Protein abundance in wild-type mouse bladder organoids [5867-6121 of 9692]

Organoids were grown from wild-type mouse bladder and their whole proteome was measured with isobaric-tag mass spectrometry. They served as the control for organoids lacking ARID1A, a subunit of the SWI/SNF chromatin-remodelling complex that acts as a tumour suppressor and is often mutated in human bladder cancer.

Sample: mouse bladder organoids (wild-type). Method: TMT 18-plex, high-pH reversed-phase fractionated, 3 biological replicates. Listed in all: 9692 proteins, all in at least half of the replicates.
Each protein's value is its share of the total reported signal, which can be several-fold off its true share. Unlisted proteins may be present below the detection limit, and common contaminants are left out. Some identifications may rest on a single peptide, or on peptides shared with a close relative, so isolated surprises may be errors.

5867. WD repeat domain phosphoinositide-interacting protein 4 (Wdr45) [A0A140LJJ0] | 13 ppm
5868. HAUS augmin-like complex subunit 7 (Haus7) [Q8BKT8] | 13 ppm
5869. Interferon regulatory factor 2 (Irf2) [P23906] | 13 ppm
5870. CCR4-NOT transcription complex subunit 6 (Cnot6) [Q8K3P5] | 13 ppm
5871. Protein UXT (Uxt) [Q9WTZ0] | 13 ppm
5872. rRNA-processing protein UTP23 homolog (Utp23) [Q9CX11] | 13 ppm
5873. Rhomboid domain-containing protein 2 (Rhbdd2) [Q8VEK2] | 13 ppm
5874. Leucine zipper putative tumor suppressor 2 (Lzts2) [Q91YU6] | 13 ppm
5875. Ketosamine-3-kinase (Fn3krp) [Q8K274] | 13 ppm
5876. Suppressor of fused homolog (Sufu) [Q9Z0P7] | 13 ppm
5877. Protocadherin gamma A6 (Pcdhga6) [Q91XY2] | 13 ppm
5878. Retinoic acid receptor gamma (Rarg) [P18911] | 13 ppm
5879. Tyrosine-protein phosphatase non-receptor type (Ptpn21) [G5E8J4] | 13 ppm
5880. Zinc finger CCHC domain-containing protein 9 (Zcchc9) [Q8R1J3] | 13 ppm
5881. Beta-1,4-glucuronyltransferase 1 (B4gat1) [Q8BWP8] | 13 ppm
5882. Small ribosomal subunit protein bS21m (Mrps21) [P58059] | 13 ppm
5883. L-threonine 3-dehydrogenase, mitochondrial (Tdh) [Q8K3F7] | 13 ppm
5884. Ubiquinone biosynthesis protein COQ4 homolog, mitochondrial (Coq4) [Q8BGB8] | 13 ppm
5885. DEP domain-containing mTOR-interacting protein (Deptor) [Q570Y9] | 13 ppm
5886. Zinc finger protein 281 (Znf281) [Q99LI5] | 13 ppm
5887. DENN domain-containing protein 2C (Dennd2c) [Q6P9P8] | 13 ppm
5888. Replication termination factor 2 (Rtf2) [Q99K95] | 13 ppm
5889. MSL complex subunit 3 (Msl3) [Q9WVG9] | 13 ppm
5890. Sorting nexin-8 (Snx8) [Q8CFD4] | 13 ppm
5891. Actin filament-associated protein 1-like 1 (Afap1l1) [Q8BZI0] | 13 ppm
5892. Riboflavin kinase (Rfk) [Q8CFV9] | 13 ppm
5893. Vesicle transport protein SEC20 (Bnip1) [Q6QD59] | 13 ppm
5894. E3 SUMO-protein ligase PIAS1 (Pias1) [O88907] | 13 ppm
5895. Zinc finger protein 652 (Znf652) [Q5DU09] | 13 ppm
5896. Olfactory receptor (Olfr1303) [A2AVW1] | 13 ppm
5897. Formin-1 (Fmn1) [E9Q7P6] | 13 ppm
5898. LYR motif-containing protein 4 (Lyrm4) [Q8K215] | 13 ppm
5899. Retrotransposon-like protein 1 (Rtl1) [Q7M732] | 13 ppm
5900. CLK4-associating serine/arginine rich protein (Clasrp) [Q8CFC7] | 13 ppm
5901. Rho-related GTP-binding protein RhoD (Rhod) [P97348] | 13 ppm
5902. Phosphatidylglycerophosphatase and protein-tyrosine phosphatase 1 (Ptpmt1) [Q66GT5] | 13 ppm
5903. Cyclin-dependent kinase 18 (Cdk18) [Q04899] | 13 ppm
5904. 5-phosphohydroxy-L-lysine phospho-lyase (Phykpl) [Q8R1K4] | 12 ppm
5905. Zinc finger FYVE domain-containing protein (Zfyve9) [A2A8R0] | 12 ppm
5906. Calcium homeostasis modulator protein 2 (Calhm2) [Q8VEC4] | 12 ppm
5907. Mitochondrial import inner membrane translocase subunit Tim17-A (Timm17a) [Q9Z0V8] | 12 ppm
5908. NADH dehydrogenase [ubiquinone] iron-sulfur protein 5 (Ndufs5) [Q99LY9] | 12 ppm
5909. PAN2-PAN3 deadenylation complex subunit Pan3 (Pan3) [Q640Q5] | 12 ppm
5910. Mitochondrial nicotinamide adenine dinucleotide transporter SLC25A51 (Slc25a51) [Q5HZI9] | 12 ppm
5911. Olfactory receptor 866 (Olfr866) [Q8VFI7] | 12 ppm
5912. Choline-phosphate cytidylyltransferase B (Pcyt1b) [Q811Q9] | 12 ppm
5913. AP complex subunit beta (Ap4b1) [B0V3P3] | 12 ppm
5914. Homeobox protein Meis1 (Meis1) [H3BLB6] | 12 ppm
5915. Rap1 GTPase-activating protein 1 (Rap1gap) [A2ALS5] | 12 ppm
5916. Mitochondrial dynamics protein MID51 (Mief1) [Q8BGV8] | 12 ppm
5917. Ectonucleoside triphosphate diphosphohydrolase 3 (Entpd3) [Q8BFW6] | 12 ppm
5918. Protein-tyrosine-phosphatase (Ptprj) [E9Q4S7] | 12 ppm
5919. Tyrosine-protein kinase STYK1 (Styk1) [Q6J9G1] | 12 ppm
5920. TBC1 domain family member 22A (Tbc1d22a) [Q8R5A6] | 12 ppm
5921. Tetratricopeptide repeat domain 13 (Ttc13) [A0A1L1SSC7] | 12 ppm
5922. Zinc finger protein 865 (Znf865) [Q3U3I9] | 12 ppm
5923. F-box only protein 2 (Fbxo2) [Q80UW2] | 12 ppm
5924. Leucine-rich repeat-containing protein 45 (Lrrc45) [Q8CIM1] | 12 ppm
5925. Tetraspanin-15 (Tspan15) [F7BWT7] | 12 ppm
5926. Coronin (Coro2a) [B1AVH5] | 12 ppm
5927. Outer kinetochore KNL1 complex subunit KNL1 (Knl1) [Q66JQ7] | 12 ppm
5928. All-trans-retinol 13,14-reductase (Retsat) [H3BJ51] | 12 ppm
5929. Bromodomain-containing protein 9 (Brd9) [A0A0R4J175] | 12 ppm
5930. Glutaminyl-peptide cyclotransferase-like protein (Qpctl) [Q8BH73] | 12 ppm
5931. rRNA methyltransferase 1, mitochondrial (Mrm1) [Q99J25] | 12 ppm
5932. Syntaxin-binding protein 4 (Stxbp4) [Q9WV89] | 12 ppm
5933. Thioredoxin-like protein 4B (Txnl4b) [Q8BUH1] | 12 ppm
5934. Neuroepithelial cell-transforming gene 1 protein (Net1) [Q9Z206] | 12 ppm
5935. Trinucleotide repeat-containing gene 6C protein (Tnrc6c) [Q3UHC0] | 12 ppm
5936. SPARC-related modular calcium-binding protein 2 (Smoc2) [Q8CD91] | 12 ppm
5937. Intracellular hyaluronan-binding protein 4 (Habp4) [Q9JKS5] | 12 ppm
5938. BCL2/adenovirus E1B 19 kDa protein-interacting protein 3-like (Bnip3l) [Q9Z2F7] | 12 ppm
5939. Bcl-2/adenovirus E1B 19 kDa-interacting protein 2-like protein (Bnipl) [E9QME1] | 12 ppm
5940. Arylsulfatase A (Arsa) [P50428] | 12 ppm
5941. Forkhead box protein J3 (Foxj3) [Q8BUR3] | 12 ppm
5942. Zinc finger protein 7 (Zfp7) [Q3TFZ4] | 12 ppm
5943. Cytochrome P450 CYP4F13 (Cyp4f13) [Q99N19] | 12 ppm
5944. 5-oxoprolinase (Oplah) [Q8K010] | 12 ppm
5945. Sorting nexin-25 (Snx25) [E9Q1K0] | 12 ppm
5946. Furin (Furin) [P23188] | 12 ppm
5947. STEAP1 protein (Steap1) [Q9CWR7] | 12 ppm
5948. Fucose-1-phosphate guanylyltransferase (Fpgt) [G5E8F4] | 12 ppm
5949. Transcription factor HIVEP2 (Hivep2) [Q3UHF7] | 12 ppm
5950. Actin filament-associated protein 1-like 2 (Afap1l2) [Q5DTU0] | 12 ppm
5951. Zinc finger protein 646 (Zfp646) [Q6NV66] | 12 ppm
5952. Retinitis pigmentosa 9 protein homolog (rp9) [P97762] | 12 ppm
5953. Cystatin-C (Cst3) [A2APX3] | 12 ppm
5954. Protein N-lysine methyltransferase METTL21A (Mettl21A) [Q9CQL0] | 12 ppm
5955. THO complex subunit 6 homolog (Thoc6) [D3Z132] | 12 ppm
5956. U6 snRNA phosphodiesterase 1 (Usb1) [Q91W78] | 12 ppm
5957. Protein YIF1B (Yif1b) [A0A140LHN0] | 12 ppm
5958. Serine protease HTRA1 (Htra1) [Q9R118] | 12 ppm
5959. NF-kappa-B-activating protein (Nkap) [Q9D0F4] | 12 ppm
5960. TAF5-like RNA polymerase II p300/CBP-associated factor-associated factor 65 kDa subunit 5L (Taf5l) [Q91WQ5] | 12 ppm
5961. Cerebral cavernous malformations protein 2 homolog (Ccm2) [F7AVU1] | 12 ppm
5962. Tetratricopeptide repeat protein 39A (Ttc39a) [A2ACP1] | 12 ppm
5963. Guanine nucleotide exchange factor subunit RIC1 (Ric1) [Q69ZJ7] | 12 ppm
5964. E3 ubiquitin-protein ligase PPP1R11 (Ppp1r11) [Q8K1L5] | 12 ppm
5965. Syntaxin-2 (Stx2) [Q80W45] | 12 ppm
5966. Transcription elongation factor, mitochondrial (Tefm) [Q5SSK3] | 12 ppm
5967. Polyamine-modulated factor 1 (Pmf1) [Q9CPV5] | 12 ppm
5968. Serine (or cysteine) peptidase inhibitor, clade A, member 3I (Serpina3i) [D3Z450] | 12 ppm
5969. Acyltransferase PGAP2 (Pgap2) [Q3TQR0] | 12 ppm
5970. GPI ethanolamine phosphate transferase 2 (Pigg) [D3Z3Y1] | 12 ppm
5971. TATA box-binding protein-like 1 (Tbpl1) [P62340] | 12 ppm
5972. Large ribosomal subunit protein uL10m (Mrpl10) [Q3TBW2] | 12 ppm
5973. Oral-facial-digital syndrome 1 protein homolog (Ofd1) [A2AEG2] | 12 ppm
5974. SUN domain-containing ossification factor (Suco) [Q8C341] | 12 ppm
5975. Telomerase Cajal body protein 1 (Wrap53) [Q8VC51] | 12 ppm
5976. Anaphase-promoting complex subunit 10 (Anapc10) [Q8K2H6] | 12 ppm
5977. Transcription termination factor 3, mitochondrial (Mterf3) [Q8R3J4] | 12 ppm
5978. Essential MCU regulator, mitochondrial (Smdt1) [Q9DB10] | 12 ppm
5979. ETS-related transcription factor Elf-2 (Elf2) [A0A0B4J1G5] | 12 ppm
5980. Zinc finger and BTB domain-containing protein 1 (Zbtb1) [Q91VL9] | 12 ppm
5981. Kinesin-like protein (Kif17) [A2AM72] | 12 ppm
5982. DNA-binding protein RFX7 (Rfx7) [F8VPJ6] | 12 ppm
5983. Putative deoxyribonuclease TATDN3 (Tatdn3) [Q3U1C6] | 12 ppm
5984. E3 ubiquitin-protein ligase TRIM62 (Trim62) [Q80V85] | 12 ppm
5985. Multiple myeloma tumor-associated protein 2 homolog (Mmtag2) [Q99LX5] | 12 ppm
5986. Islet cell autoantigen 1 (Ica1) [D3Z118] | 12 ppm
5987. Non-specific protein-tyrosine kinase (Tnk2) [A0A5F8MPC4] | 12 ppm
5988. Zinc finger protein 277 (Znf277) [E9Q6D6] | 12 ppm
5989. Protein disulfide isomerase Creld2 (Creld2) [Q9CYA0] | 12 ppm
5990. Inner centromere protein (Incenp) [Q9WU62] | 12 ppm
5991. Zinc finger protein 960 (Zfp960) [L7N267] | 12 ppm
5992. BRCA1-associated protein (Brap) [Q99MP8] | 12 ppm
5993. F-box only protein 4 (Fbxo4) [Q8CHQ0] | 12 ppm
5994. Protein tweety homolog 3 (Ttyh3) [Q6P5F7] | 12 ppm
5995. Regulator of G-protein signaling 3 (Rgs3) [Q9DC04] | 12 ppm
5996. Serum paraoxonase/lactonase 3 (Pon3) [Q62087] | 12 ppm
5997. Cysteine-rich protein 1 (Crip1) [P63254] | 12 ppm
5998. Acid sphingomyelinase-like phosphodiesterase 3b (Smpdl3b) [P58242] | 12 ppm
5999. Constitutive coactivator of PPAR-gamma-like protein 2 (Fam120c) [Q8C3F2] | 12 ppm
6000. ADP-ribosylation factor-like protein 2-binding protein (Arl2bp) [Q9D385] | 12 ppm
6001. 6-phosphofructo-2-kinase (Pfkfb3) [A2AUP1] | 12 ppm
6002. Constitutive coactivator of peroxisome proliferator-activated receptor gamma (Fam120b) [Q6RI63] | 12 ppm
6003. Protein FAN (Nsmaf) [O35242] | 12 ppm
6004. Paralemmin-1 (Palm) [Q9Z0P4] | 12 ppm
6005. Zinc finger protein Helios (Ikzf2) [P81183] | 12 ppm
6006. Probable U3 small nucleolar RNA-associated protein 11 (Utp11) [Q9CZJ1] | 12 ppm
6007. GH3 domain-containing protein (Ghdc) [Q99J23] | 12 ppm
6008. CDGSH iron-sulfur domain-containing protein 3, mitochondrial (Cisd3) [Z4YKM2] | 12 ppm
6009. Kelch-like protein 20 (Klhl20) [Q8VCK5] | 12 ppm
6010. Nuclear factor 1 (Nfic) [A0A1Y7VK55] | 12 ppm
6011. Zinc finger protein 330 (Znf330) [Q922H9] | 12 ppm
6012. Alpha/beta hydrolase domain-containing protein 17A (Abhd17a) [Q99JW1] | 12 ppm
6013. Protein-lysine N-methyltransferase EEF2KMT (Eef2kmt) [Q3UZW7] | 12 ppm
6014. Lysocardiolipin acyltransferase 1 (Lclat1) [Q3UN02] | 12 ppm
6015. Dematin (Dmtn) [Q9WV69] | 12 ppm
6016. Protein lin-54 homolog (Lin54) [Q571G4] | 12 ppm
6017. Kelch-like protein 42 (Klhl42) [Q8BFQ9] | 12 ppm
6018. Large ribosomal subunit protein mL53 (Mrpl53) [Q9D1H8] | 12 ppm
6019. Ferredoxin-2, mitochondrial (Fdx2) [Q9CPW2] | 12 ppm
6020. Eukaryotic translation initiation factor 4E-binding protein 1 (Eif4ebp1) [Q60876] | 12 ppm
6021. Protein fem-1 homolog A-A (Fem1aa) [Q9Z2G1] | 12 ppm
6022. Ribosomal protein S6 kinase beta-2 (Rps6kb2) [Q9Z1M4] | 12 ppm
6023. Serine-rich coiled-coil domain-containing protein 2 (Ccser2) [Q3UHI0] | 12 ppm
6024. Pantothenate kinase 2, mitochondrial (Pank2) [Q7M753] | 12 ppm
6025. Kinetochore-associated protein DSN1 homolog (Dsn1) [Q9CYC5] | 12 ppm
6026. Intraflagellar transport protein 20 homolog (Ift20) [Q61025] | 12 ppm
6027. Abasic site processing protein HMCES (Hmces) [Q8R1M0] | 12 ppm
6028. Zinc finger protein 740 (Znf740) [Q6NZQ6] | 12 ppm
6029. Uncharacterized protein C3orf38 homolog (Q3TTL0) | 12 ppm
6030. Bifunctional heparan sulfate N-deacetylase/N-sulfotransferase 2 (Ndst2) [P52850] | 12 ppm
6031. NADH dehydrogenase [ubiquinone] 1 beta subcomplex subunit 7 (Ndufb7) [Q9CR61] | 12 ppm
6032. Insulin receptor (Insr) [P15208] | 12 ppm
6033. Tumor protein p63-regulated gene 1-like protein (Tprg1l) [Q9DBS2] | 12 ppm
6034. Transcription factor SOX-6 (Sox6) [P40645] | 12 ppm
6035. Protein phosphatase 1 regulatory subunit 12B (Ppp1r12b) [Q8BG95] | 12 ppm
6036. Beta-1,3-galactosyl-O-glycosyl-glycoprotein beta-1,6-N-acetylglucosaminyltransferase 3 (Gcnt3) [Q5JCT0] | 12 ppm
6037. DDB1- and CUL4-associated factor 11 (Dcaf11) [Q91VU6] | 12 ppm
6038. Sialate O-acetylesterase (Siae) [P70665] | 12 ppm
6039. Leucine-rich repeat-containing G-protein coupled receptor 4 (Lgr4) [A2ARI4] | 12 ppm
6040. High mobility group protein 20A (Hmg20a) [Q9DC33] | 12 ppm
6041. Zinc finger protein 266 (Zfp266) [E9Q2S7] | 12 ppm
6042. Kelch repeat and BTB domain-containing protein 8 (Kbtbd8) [Q3UQV5] | 12 ppm
6043. Centrosomal protein of 85 kDa (Cep85) [A2A9K3] | 12 ppm
6044. Golgi SNAP receptor complex member 2 (Gosr2) [A2A9I0] | 12 ppm
6045. G patch domain-containing protein 1 (Gpatch1) [Q9DBM1] | 12 ppm
6046. BCL2/adenovirus E1B 19 kDa protein-interacting protein 2 (Bnip2) [Q91VL0] | 12 ppm
6047. Zinc finger and BTB domain-containing protein 11 (Zbtb11) [G5E8B9] | 12 ppm
6048. Fidgetin-like protein 1 (Fignl1) [Q8BPY9] | 12 ppm
6049. Transport and Golgi organization protein 6 homolog (Tango6) [Q8C3S2] | 12 ppm
6050. Ras-related protein Rab-40C (Rab40c) [Q8VHQ4] | 12 ppm
6051. Serine/threonine-protein kinase 11-interacting protein (Stk11ip) [Q3TAA7] | 12 ppm
6052. Golgi pH regulator (Gpr89) [Q8BS95] | 12 ppm
6053. Sorting nexin-14 (Snx14) [G3UX33] | 12 ppm
6054. RING finger protein 121 (Rnf121) [F6XTP0] | 12 ppm
6055. Ubiquitin-protein ligase E3B (Ube3b) [Q9ES34] | 12 ppm
6056. Ankyrin repeat and IBR domain-containing protein 1 (Ankib1) [Q6ZPS6] | 12 ppm
6057. Bridging integrator 3 (Bin3) [Q9JI08] | 12 ppm
6058. Methyltransferase-like protein (Mettl6) [A0A2I3BRX7] | 12 ppm
6059. DNA-directed RNA polymerase III subunit RPC8 (Polr3h) [Q9D2C6] | 12 ppm
6060. Sialidase-3 (Neu3) [Q9JMH7] | 12 ppm
6061. Selenoprotein H (Selenoh) [Q3UQA7] | 12 ppm
6062. Zinc finger protein with KRAB and SCAN domains 3 (Zkscan3) [Q91VW9] | 12 ppm
6063. Inhibitor of growth protein 1 (Ing1) [Q9QXV3] | 12 ppm
6064. Rab-3A-interacting protein (Rab3ip) [A0A1W2P7K6] | 12 ppm
6065. Nesprin-1 (Syne1) [A0A1L1STC6] | 12 ppm
6066. Esterase OVCA2 (Ovca2) [Q9D7E3] | 12 ppm
6067. 2-methoxy-6-polyprenyl-1,4-benzoquinol methylase, mitochondrial (Coq5) [Q9CXI0] | 12 ppm
6068. Neural cell adhesion molecule 1 (Ncam1) [E9QB01] | 12 ppm
6069. Retinol-binding protein 2 (Rbp2) [Q08652] | 12 ppm
6070. 1-acyl-sn-glycerol-3-phosphate acyltransferase epsilon (Agpat5) [F8WGD9] | 12 ppm
6071. ZZ-type zinc finger-containing protein 3 (Zzz3) [D3YTT9] | 12 ppm
6072. AN1-type zinc finger protein 5 (Zfand5) [O88878] | 12 ppm
6073. Carboxyl-terminal PDZ ligand of neuronal nitric oxide synthase protein (Nos1ap) [Q9D3A8] | 12 ppm
6074. Protein Tob2 (Tob2) [A0A2R8W6W6] | 12 ppm
6075. Acidic fibroblast growth factor intracellular-binding protein (Fibp) [Q9JI19] | 12 ppm
6076. COX assembly mitochondrial protein homolog (Cmc1) [Q9CPZ8] | 11 ppm
6077. Type 2 lactosamine alpha-2,3-sialyltransferase (St3gal6) [Q8VIB3] | 11 ppm
6078. Double-stranded RNA-specific editase 1 (Adarb1) [Q91ZS8] | 11 ppm
6079. ArfGAP with coiled-coil, ankyrin repeat and PH domains 3 (Acap3) [Q6NXL5] | 11 ppm
6080. Splicing factor ESS-2 homolog (Ess2) [Q3UFM6] | 11 ppm
6081. Interleukin-22 (Il22) [Q9JJY9] | 11 ppm
6082. Transcription initiation factor TFIID subunit 11 (Taf11) [Q99JX1] | 11 ppm
6083. Mitochondrial calcium uniporter regulator 1 (Mcur1) [Q9CXD6] | 11 ppm
6084. Serine/threonine-protein kinase ULK2 (Ulk2) [Q9QY01] | 11 ppm
6085. Flap endonuclease GEN homolog 1 (Gen1) [Q8BMI4] | 11 ppm
6086. Zinc finger CCHC domain-containing protein 2 (Zcchc2) [Q69ZB8] | 11 ppm
6087. Intraflagellar transport protein 27 homolog (Ift27) [Q9D0P8] | 11 ppm
6088. Disintegrin and metalloproteinase domain-containing protein 9 (Adam9) [A0A140LHU0] | 11 ppm
6089. STING ER exit protein (Steep1) [Q8VDP2] | 11 ppm
6090. NEDD4-binding protein 3 (N4bp3) [Q8C7U1] | 11 ppm
6091. Nuclear receptor coactivator 1 (Ncoa1) [P70365] | 11 ppm
6092. Intraflagellar transport protein 56 (Ift56) [Q8BS45] | 11 ppm
6093. Small vasohibin-binding protein (Svbp) [A2A7P9] | 11 ppm
6094. Zinc finger protein 48 (Znf48) [Q3US17] | 11 ppm
6095. Ganglioside-induced differentiation-associated protein 2 (Gdap2) [Q9DBL2] | 11 ppm
6096. WD repeat domain phosphoinositide-interacting protein 1 (Wipi1) [Q8R3E3] | 11 ppm
6097. DNA replication complex GINS protein PSF3 (Gins3) [Q9CY94] | 11 ppm
6098. Protein C10 (Grcc10) [O35127] | 11 ppm
6099. Solute carrier family 15 member 4 (Slc15a4) [Q91W98] | 11 ppm
6100. Active regulator of SIRT1 (Rps19bp1) [Q8C6B9] | 11 ppm
6101. ELL-associated factor 1 (Eaf1) [Q9D4C5] | 11 ppm
6102. Protein LLP homolog (Llph) [Q9D945] | 11 ppm
6103. CREB-regulated transcription coactivator 3 (Crtc3) [Q91X84] | 11 ppm
6104. E3 ubiquitin-protein ligase CHFR (Chfr) [Q810L3] | 11 ppm
6105. Steroid hormone receptor ERR1 (Esrra) [A0A668KLU7] | 11 ppm
6106. F-box and WD-40 domain protein 9 (Fbxw9) [F8VPX2] | 11 ppm
6107. Protrudin (Zfyve27) [Q3TXX3] | 11 ppm
6108. MOB-like protein phocein (Mob4) [Q6PEB6] | 11 ppm
6109. Neuralized-like protein 4 (Neurl4) [H3BJZ3] | 11 ppm
6110. Innate immunity activator protein (Inava) [Q7TN12] | 11 ppm
6111. Securin (Pttg1) [Q9CQJ7] | 11 ppm
6112. H/ACA ribonucleoprotein complex subunit 3 (Nop10) [Q9CQS2] | 11 ppm
6113. rRNA methyltransferase 3, mitochondrial (Mrm3) [Q5ND52] | 11 ppm
6114. Long-chain fatty acid transport protein 1 (Slc27a1) [Q60714] | 11 ppm
6115. Diacylglycerol kinase theta (Dgkq) [Q6P5E8] | 11 ppm
6116. Mediator of RNA polymerase II transcription subunit 26 (Med26) [Q7TN02] | 11 ppm
6117. Interferon-activable protein 205-A (Ifi205a) [Q8CGE8] | 11 ppm
6118. Annexin A10 (Anxa10) [Q9D272] | 11 ppm
6119. Zinc finger and SCAN domain-containing protein 26 (Zscan26) [Q5RJ54] | 11 ppm
6120. Cysteine protease ATG4B (Atg4b) [Q8BGE6] | 11 ppm
6121. Protein NATD1 (Natd1) [Q9DBW3] | 11 ppm